Title: gI Envelope glycoprotein I, Human herpesvirus 1

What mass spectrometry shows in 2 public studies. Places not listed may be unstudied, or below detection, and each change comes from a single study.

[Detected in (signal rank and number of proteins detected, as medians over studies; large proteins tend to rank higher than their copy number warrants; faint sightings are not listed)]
monocyte-derived mature dendritic cells (Homo sapiens with Human alphaherpesvirus 2)  rank 1200 of 3900 (1 study)
mature monocyte-derived dendritic cells (Homo sapiens with human herpesvirus 2)  rank 1300 of 3800 (1 study)
iPSC-derived neurons (Homo sapiens with Human alphaherpesvirus 1)  rank 2700 of 8400 (1 study)
monocyte-derived mature dendritic cells (Homo sapiens with Human alphaherpesvirus 1)  rank 2000 of 3900 (1 study)
mature monocyte-derived dendritic cells (Homo sapiens with human herpesvirus 1)  rank 2400 of 3800 (1 study)

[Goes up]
HSV-1 (MOI 0.1, 5 days) vs mock infection, in human iPSC-derived (KOLF2.1J) neurons differentiated for 21 days: 49x (n=3)
HSV-1 (MOI 1, 5 days) vs mock infection, in human iPSC-derived (KOLF2.1J) neurons differentiated for 21 days: 43x (n=3)
HSV-1 (MOI 5, 5 days) vs mock infection, in human iPSC-derived (KOLF2.1J) neurons differentiated for 21 days: 41x (n=3)